Canis lupus SEPTIN8 (Septin-8) [A0A5F4BP49]

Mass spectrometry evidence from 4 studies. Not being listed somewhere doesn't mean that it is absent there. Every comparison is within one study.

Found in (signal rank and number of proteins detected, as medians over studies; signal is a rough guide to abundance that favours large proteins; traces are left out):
endothelial colony-forming cells: no. 880 of 7200 (1 study)
mammary tumor: no. 640 of 2000 (1 study)
SI-6 cells (Canis lupus familiaris with Influenza A virus): no. 850 of 1300 (1 study)
MDCK cells (Canis lupus familiaris with Influenza A virus): no. 880 of 1300 (1 study)

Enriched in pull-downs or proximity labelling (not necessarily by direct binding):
Pals1-APEX2-EGFP (0 min) vs NES-APEX2 control [streptavidin pull-downs of APEX2 proximity-labelled proteins from MDCK-II cells]: 2.4-fold (n=4)